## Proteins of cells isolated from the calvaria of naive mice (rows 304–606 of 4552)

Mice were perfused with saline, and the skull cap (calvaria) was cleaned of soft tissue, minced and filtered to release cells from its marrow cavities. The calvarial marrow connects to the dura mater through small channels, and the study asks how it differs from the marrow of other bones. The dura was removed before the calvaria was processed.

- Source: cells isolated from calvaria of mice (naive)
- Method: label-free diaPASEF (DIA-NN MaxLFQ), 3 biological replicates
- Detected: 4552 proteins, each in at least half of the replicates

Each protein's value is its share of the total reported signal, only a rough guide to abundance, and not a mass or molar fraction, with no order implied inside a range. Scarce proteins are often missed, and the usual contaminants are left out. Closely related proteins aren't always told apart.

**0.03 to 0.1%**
Abcb6 [Q9DC29]; Acp1 [Q9D358]; Actr2 [P61161]; Ak2 [Q9WTP6]; Alyref [O08583]; Anxa11 [P97384]; Arf3/Arf1/Arf2 [P61205]; Arid3b [Q9Z1N7]; Arpc5 [Q9CPW4]; Atic [Q9CWJ9]; Atp1a1 [Q8VDN2]; Atp5f1c [Q91VR2]; Atp5mf [P56135].
Bbs9 [Q811G0]; Capza1 [P47753]; Capza2 [P47754]; Capzb [P47757]; Carmil2 [Q3V3V9]; Cct2 [P80314]; Cct3 [P80318]; Cct4 [P80315]; Cct8 [P42932]; Cdc34 [Q8CFI2]; Clta [O08585]; Cmpk1 [Q9DBP5]; Cox6b1 [P56391].
Cox7a2 [P48771]; Ctsd [P18242]; Ctsz [Q9WUU7]; Cyb5a [P56395]; Cybb [Q61093]; Dlat [Q8BMF4]; Dlst [Q9D2G2]; Ear2 [P97425]; Ear6 [Q923L7]; Eif4a1 [P60843]; Eno3 [P21550]; Ezr [P26040]; Fermt3 [Q8K1B8].
Fmod [P50608]; Fn1 [P11276]; Fus [P56959]; G6pd2/G6pdx [P97324]; Ganab [Q8BHN3]; Gatd1 [Q8BFQ8]; Glud1 [P26443]; Gnai2 [P08752]; Gnal [Q8CGK7]; Got2 [P05202]; Gsr [P47791]; H1-0 [P10922]; Hadhb [Q99JY0].
Hcls1 [P49710]; Hexa [P29416]; Hexb [P20060]; Hint1 [P70349]; Hk3 [Q3TRM8]; Hlf [Q8BW74]; Hnrnpa1 [P49312]; Hnrnpc [Q9Z204]; Hnrnpm [Q9D0E1]; Hspa1l/Hspa1b [P16627]; Hspa9 [P38647]; Idh1 [O88844]; Idh2 [P54071].
Khsrp [Q3U0V1]; Kpnb1 [P70168]; L3hypdh [Q9CXA2]; Lman2 [Q9DBH5]; Mcm3 [P25206]; Myh14 [Q6URW6]; Nasp [Q99MD9]; Ncf1 [Q09014]; Ncf2 [O70145]; Ndufa4 [Q62425]; Pdia6 [Q922R8]; Pebp1 [P70296]; Pgls [Q9CQ60].
Phb1 [P67778]; Ppp1ca/Ppp1cb/Ppp1cc [P62137]; Prdx4 [O08807]; Psap [Q61207]; Psma1 [Q9R1P4]; Psma4 [Q9R1P0]; Psma5 [Q9Z2U1]; Psmb1 [O09061]; Ptma [P26350]; Ptpn6 [P29351]; Pygl [Q9ET01]; Pzp [Q61838]; Rab27a [Q9ERI2].
Rab7a [P51150]; Rabl3 [Q9D4V7]; Rcc2 [Q8BK67]; Retnlg [Q8K426]; Rpl10 [Q6ZWV3]; Rpl11 [Q9CXW4]; Rpl13 [P47963]; Rpl14 [Q9CR57]; Rpl22 [P67984]; Rpl23a [P62751]; Rpl27 [P61358]; Rpl3 [P27659]; Rpl30 [P62889].
Rpl31 [P62900]; Rpl5 [P47962]; Rpl7a [P12970]; Rpl9 [P51410]; Rpn1 [Q91YQ5]; Rps14 [P62264]; Rps16 [P14131]; Rps25 [P62852]; Rps26 [P62855]; Rps28 [P62858]; Rps6 [P62754]; Rps7 [P62082]; Sepsecs [Q6P6M7].
Serpind1 [P49182]; Serping1 [P97290]; Serpinh1 [P19324]; Sfpq [Q8VIJ6]; Slc25a4 [P48962]; Snrpb [P27048]; Srsf1 [Q6PDM2]; Srsf2 [Q62093]; Ssr4 [Q62186]; Stip1 [Q60864]; Stmn1 [P54227]; Syncrip [Q7TMK9]; Tcp1 [P11983].
Tf [Q921I1]; Tfrc [Q62351]; Tmed9 [Q99KF1]; Tpm3-rs7 [D3Z2H9]; Ttr [P07309]; Txnl1 [Q8CDN6]; Uba1y/Uba1 [P31254]; Ube2i [P63280]; Ube2l3 [P68037]; Uqcrc1 [Q9CZ13]; Uqcrfs1 [Q9CR68]; Vdac3 [Q60931]; Vnn1 [Q9Z0K8].

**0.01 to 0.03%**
Aars1 [Q8BGQ7]; Acaa2 [Q8BWT1]; Acadl [P51174]; Acp5 [Q05117]; Actn1 [Q7TPR4]; Adpgk [Q8VDL4]; Afg3l2 [Q8JZQ2]; Akr1b1 [P45376]; Aldoart2 [A6ZI47]; Anp32a [O35381]; Anp32b [Q9EST5]; Anxa7 [Q07076].
Aprt [P08030]; Arsb [P50429]; Atox1 [O08997]; Atp5pd [Q9DCX2]; Atp6v0d1 [P51863]; Atp6v1a [P50516]; Bltp2 [Q5SYL3]; Bpgm [P15327]; Cadps [Q80TJ1]; Cat [P24270]; Cct5 [P80316]; Cct6a [P80317].
Cct7 [P80313]; Cd68 [P31996]; Cfb [P04186]; Chi3l1 [Q61362]; Coro1b [Q9WUM3]; Cox5b [P19536]; Cpne3 [Q8BT60]; Crocc [Q8CJ40]; Ctse [P70269]; Cyc1 [Q9D0M3]; Dbi [P31786]; Dcn [P28654].
Dhx9 [O70133]; Dld [O08749]; Dnah6 [E9Q0B6]; Dync1h1 [Q9JHU4]; Dysf [Q9ESD7]; Eef1a2 [P62631]; Efcc1 [Q9JJF6]; Eif1/Eif1b [P48024]; Eif2s1 [Q6ZWX6]; Eif3a [P23116]; Eif3d [O70194]; Eif3f [Q9DCH4].
Eif3i [Q9QZD9]; Eif3l [Q8QZY1]; Eif4a3 [Q91VC3]; Erp29 [P57759]; Esyt1 [Q3U7R1]; Etfb [Q9DCW4]; F13a1 [Q8BH61]; F13b [Q07968]; Fabp4 [P04117]; Fabp5 [Q05816]; Fh [P97807]; Fkbp2 [P45878].
Gca [Q8VC88]; Glo1 [Q9CPU0]; Glrx [Q9QUH0]; Gmfg [Q9ERL7]; Gnb4 [P29387]; Gpd1l [Q3ULJ0]; Grik1 [Q60934]; H2-L [P01897]; H2ax/H2ac21 [P27661]; Hadha [Q8BMS1]; Helb [Q6NVF4]; Hmbs [P22907].
Hnrnpl [Q8R081]; Hspa4 [Q61316]; Idh3a [Q9D6R2]; Impa1 [O55023]; Ldhb [P16125]; Lmna [P48678]; Lrg1 [Q91XL1]; Lrrc7 [Q80TE7]; Lrrcc1 [Q69ZB0]; Mapk1 [P63085]; Mcm7 [Q61881]; Mon1a [Q6PDG8].
Mthfd1 [Q922D8]; Mybpc2 [Q5XKE0]; Myh1 [Q5SX40]; Mylk [Q6PDN3]; Myo9a [Q8C170]; Naca [P70670]; Ndufs1 [Q91VD9]; Necap2 [Q9D1J1]; Ogdh [Q60597]; Ostf1 [Q62422]; Pafah1b1 [P63005]; Pafah1b3 [Q61205].
Pdha1 [P35486]; Pdia4 [P08003]; Pf4 [Q9Z126]; Phf8 [Q80TJ7]; Phgdh [Q61753]; Polr3b [P59470]; Postn [Q62009]; Ppp2cb/Ppp2ca [P62715]; Prkcsh [O08795]; Prpf19 [Q99KP6]; Psma2 [P49722]; Psma3 [O70435].
Psmb2 [Q9R1P3]; Psmc2 [P46471]; Psmd8 [Q9CX56]; Psme3 [P61290]; Rab43 [Q8CG50]; Ranbp1 [P34022]; Rbm39 [Q8VH51]; Rcn3 [Q8BH97]; Rfc4 [Q99J62]; Rpl21 [O09167]; Rpl23 [P62830]; Rpl24 [Q8BP67].
Rpl35 [Q6ZWV7]; Rps2 [P25444]; Rps5 [P97461]; Rtn3 [Q9ES97]; Ruvbl2 [Q9WTM5]; S100a11 [P50543]; S100a4 [P07091]; Samhd1 [Q60710]; Sarnp [Q9D1J3]; Scp2 [P32020]; Sdha [Q8K2B3]; Sdhb [Q9CQA3].
Serpinb1b/Serpinb1a [Q8VHP7]; Slc3a2 [P10852]; Snd1 [Q78PY7]; Snrpd3 [P62320]; Spta1 [P08032]; Sptan1 [P16546]; Sptb [P15508]; Sptbn1 [Q62261]; Srm [Q64674]; Srsf3 [P84104]; Stom [P54116]; Stt3a [P46978].
Taf1 [Q80UV9]; Tardbp [Q921F2]; Tecr [Q9CY27]; Tgfbi [P82198]; Tma7 [Q8K003]; Tmpo [Q61033]; Tmx3 [Q8BXZ1]; Tpm2 [P58774]; Ttll5 [Q8CHB8]; Tufm [Q8BFR5]; Uqcrq [Q9CQ69]; Vapa [Q9WV55].
Vars1 [Q9Z1Q9]; Vtn [P29788]; Xrn1 [P97789]; Ywhah [P68510].